## Neurospora crassa NCU06303 – Alcohol dehydrogenase

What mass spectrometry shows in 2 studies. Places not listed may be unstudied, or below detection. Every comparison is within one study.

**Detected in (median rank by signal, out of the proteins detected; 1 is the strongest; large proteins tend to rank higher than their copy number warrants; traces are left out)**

• mycelium  rank 1600 of 3600 (1 study)
• cultured cells  rank 1800 of 3600 (1 study)
• conidia  rank 1900 of 3600 (1 study)